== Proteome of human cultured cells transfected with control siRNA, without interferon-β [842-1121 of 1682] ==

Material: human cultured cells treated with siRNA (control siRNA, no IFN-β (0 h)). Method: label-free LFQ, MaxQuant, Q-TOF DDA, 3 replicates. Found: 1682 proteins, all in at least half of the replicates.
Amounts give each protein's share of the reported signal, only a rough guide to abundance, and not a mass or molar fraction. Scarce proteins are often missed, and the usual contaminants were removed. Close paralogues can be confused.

PHPT1; 0.015%
EMD; 0.015%
DYNLRB1/DYNLRB2; 0.015%
EIF4A3; 0.015%
DHX15; 0.015%
PTBP3; 0.015%
TNKS1BP1; 0.015%
TNFAIP2; 0.015%
MISP; 0.015%
NAP1L4; 0.015%
PDCD6; 0.015%
HNRNPH2; 0.015%
OCIAD2; 0.015%
MAT2B; 0.015%
TXNL1; 0.015%
BTF3; 0.015%
DNM2; 0.015%
TRA2B; 0.015%
MYDGF; 0.015%
TNS3; 0.015%
TOP2B; 0.015%
STAU1; 0.015%
ERGIC1; 0.015%
DAZAP1; 0.015%
NANS; 0.015%
COPB2; 0.015%
LMAN2; 0.015%
STAT3; 0.015%
ALDH7A1; 0.015%
ATL3; 0.014%
TAP1; 0.014%
ACTR1A; 0.014%
BCLAF1; 0.014%
NDUFV2; 0.014%
EIF5B; 0.014%
FARSB; 0.014%
PSIP1; 0.014%
TECR; 0.014%
TXNDC17; 0.014%
EIF1/EIF1B; 0.014%
NDUFS2; 0.014%
PGRMC2; 0.014%
DNM1L; 0.014%
DEK; 0.014%
ABCE1; 0.014%
SLC2A1; 0.014%
CAMK2D; 0.014%
ITGB5; 0.014%
USP14; 0.014%
SRSF9; 0.014%
NUP210; 0.014%
AIMP2; 0.014%
NAXE; 0.014%
PLA2G4A; 0.014%
ADH5; 0.014%
AGPS; 0.014%
ATOX1; 0.014%
IDE; 0.014%
NCEH1; 0.014%
AP2M1; 0.014%
SPR; 0.013%
PSMD4; 0.013%
CAVIN1; 0.013%
U2AF1; 0.013%
ACIN1; 0.013%
PITRM1; 0.013%
PSMD8; 0.013%
CARHSP1; 0.013%
SRRT; 0.013%
MPST; 0.013%
DDT/DDTL; 0.013%
HKDC1; 0.013%
NPLOC4; 0.013%
ARPC4; 0.013%
CYRIB; 0.013%
FDPS; 0.013%
ACOT13; 0.013%
PDAP1; 0.013%
CSNK2B; 0.013%
RANBP2; 0.013%
RANGAP1; 0.013%
VDAC3; 0.013%
SEC31A; 0.013%
LUC7L2/FMC1; 0.013%
NDUFB4; 0.013%
SLC25A24; 0.013%
JPT1; 0.013%
DYNC1I2; 0.013%
ENAH; 0.013%
TP53I3; 0.013%
FAF2; 0.013%
MID1; 0.013%
SSR1; 0.013%
PAFAH1B2; 0.013%
NDUFA5; 0.012%
CYC1; 0.012%
CPSF6; 0.012%
GALK1; 0.012%
TMEM43; 0.012%
SAR1A; 0.012%
EIF5; 0.012%
RPS25; 0.012%
BAX; 0.012%
HPGD; 0.012%
ACOT1; 0.012%
DPYSL3; 0.012%
RPL37A; 0.012%
CAT; 0.012%
COPZ1; 0.012%
CP; 0.012%
PNP; 0.012%
DDX6; 0.012%
TCEA1; 0.012%
SRSF10; 0.012%
LETM1; 0.012%
APOL2; 0.012%
GNL3; 0.012%
MTCH2; 0.012%
HIBADH; 0.012%
SNRPA1; 0.012%
PPP2CB; 0.012%
PUF60; 0.012%
CD38; 0.012%
GATD3; 0.012%
PEPD; 0.012%
UBE2L3; 0.012%
HDAC2; 0.012%
TPD52; 0.012%
GALE; 0.012%
FUBP3; 0.012%
GDI1; 0.012%
CD55; 0.012%
FAM120A; 0.012%
PSMD9; 0.012%
STOM; 0.012%
DDB1; 0.012%
TPD52L2; 0.012%
FARSA; 0.012%
RPL34; 0.012%
RECQL; 0.011%
ACAT2; 0.011%
PYGL; 0.011%
ABHD12; 0.011%
NUP93; 0.011%
SEC22B; 0.011%
PSMD5; 0.011%
NSUN2; 0.011%
UBE2D3/UBE2D2; 0.011%
SAFB; 0.011%
GNB2; 0.011%
CPLX2; 0.011%
SF3A2; 0.011%
PDLIM7; 0.011%
TYMP; 0.011%
NOLC1; 0.011%
NT5E; 0.011%
PRPS1; 0.011%
SRP68; 0.011%
TUBB2A; 0.011%
ANP32E; 0.011%
UBR4; 0.011%
COMT; 0.011%
HSDL2; 0.011%
GLB1; 0.011%
NUDT21; 0.011%
LIN7C; 0.011%
ANXA6; 0.011%
RAB14; 0.011%
CPOX; 0.011%
DIABLO; 0.011%
SF3A3; 0.011%
RBM39; 0.011%
S100A16; 0.011%
PLIN2; 0.011%
SNX6; 0.011%
CORO1B; 0.011%
SORD; 0.011%
BOLA2; 0.011%
ARF6; 0.011%
RRS1; 0.011%
GCLM; 0.011%
SERPINE1; 0.011%
CTPS1; 0.011%
FKBP2; 0.011%
NOMO1/NOMO2/NOMO3; 0.011%
GBE1; 0.011%
ATP5F1C; 0.011%
RCC2; 0.011%
DDX24; 0.011%
BZW1; 0.011%
EPB41L2; 0.011%
RAB1B/RAB1C; 0.01%
SARS2; 0.01%
NDUFA12; 0.01%
CHTOP; 0.01%
PSMB3; 0.01%
CLTB; 0.01%
COX7A2; 0.01%
TXNDC12; 0.01%
TM9SF3; 0.01%
ME1; 0.01%
CKAP5; 0.01%
PRMT1; 0.01%
PPP1R12A; 0.01%
DNM1; 0.01%
RAB2A; 0.01%
MTDH; 0.01%
EPB41L1; 0.01%
CSNK2A1; 0.01%
UFD1; 0.01%
NT5C3A; 0.01%
CRIP2; 0.01%
PAPSS2; 0.01%
DDX23; 0.0099%
VPS29; 0.0099%
ARPC2; 0.0098%
GTF2I; 0.0098%
DBN1; 0.0098%
BCAT2; 0.0098%
PFDN5; 0.0098%
SRI; 0.0098%
ELOB; 0.0098%
HMOX1; 0.0097%
FAHD1; 0.0096%
MAGOHB; 0.0096%
BUB3; 0.0096%
GRB2; 0.0096%
EIF4E; 0.0096%
MYO1E; 0.0096%
ETF1; 0.0096%
ATP5MF; 0.0096%
DSP; 0.0095%
PTGES2; 0.0095%
SGTA; 0.0095%
GAA; 0.0095%
ATXN2L; 0.0095%
NDUFS8; 0.0095%
LSS; 0.0094%
CAPRIN1; 0.0094%
CUTA; 0.0094%
RAE1; 0.0094%
USP7; 0.0094%
JPT2; 0.0093%
SRP54; 0.0093%
CFL2; 0.0093%
NASP; 0.0093%
CCDC47; 0.0093%
GCLC; 0.0093%
ITGA5; 0.0093%
ECI2; 0.0092%
FTSJ3; 0.0092%
ASAH1; 0.0092%
PRPSAP2; 0.0092%
NMT1; 0.0091%
NDUFB10; 0.0091%
PICALM; 0.0091%
MCTS1; 0.0091%
RPF2; 0.0091%
NIPSNAP1; 0.009%
MAP2K2; 0.0089%
DDX27; 0.0089%
PTRH2; 0.0089%
DDX18; 0.0089%
PIR; 0.0089%
SMARCA5; 0.0089%
PSMB4; 0.0089%
DLAT; 0.0089%
SEC24C; 0.0088%
NLN; 0.0088%
NPC1; 0.0088%
ACBD3; 0.0088%
GBA1; 0.0088%
TGFBI; 0.0088%
SFXN3; 0.0088%
HADH; 0.0088%
GOT1; 0.0088%
SF3B5; 0.0087%
MAP2K1; 0.0087%
NAA15; 0.0087%
SAMM50; 0.0087%